**PFDN6 Prefoldin subunit 6 in Equus caballus**

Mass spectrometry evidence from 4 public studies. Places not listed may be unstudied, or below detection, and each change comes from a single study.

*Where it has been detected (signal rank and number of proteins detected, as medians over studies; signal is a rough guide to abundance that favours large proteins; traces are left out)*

- superficial digital flexor tendon | #1400 of 4600 (1 study)
- deep digital flexor tendon | #1500 of 3900 (1 study)
- right ventricle | #1600 of 4600 (1 study)
- right atrium | #1600 of 3900 (2 studies, 1300 to 1900)
- left ventricle | #1600 of 3600 (2 studies)
- left atrium | #1700 of 3800 (2 studies, 1400 to 2000)
- articular cartilage | #1700 of 3000 (1 study)
- common digital extensor tendon | #1900 of 3800 (1 study)

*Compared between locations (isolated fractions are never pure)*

- deep digital flexor tendon vs common digital extensor tendon, in Equus caballus: 1.5× higher (n=19)
- superficial digital flexor tendon vs common digital extensor tendon, in Equus caballus: 1.6× higher (n=19)